== bioD (ATP-dependent dethiobiotin synthetase BioD), Escherichia coli ==

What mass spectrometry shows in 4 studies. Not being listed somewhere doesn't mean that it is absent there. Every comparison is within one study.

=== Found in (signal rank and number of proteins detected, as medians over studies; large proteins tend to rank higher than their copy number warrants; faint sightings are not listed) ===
- cultured cells	#1400 of 2100 (3 studies, 510 to 1400)

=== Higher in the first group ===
- aerobic vs anaerobic growth, wild type [uropathogenic Escherichia coli CFT073 cells grown in MOPS glucose minimal medium]: 2.5x (n=3)

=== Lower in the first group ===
- recA deletion vs wild type, both treated with ciprofloxacin [Escherichia coli ATCC 25922 cultures in LB medium]: 1.8x (n=6)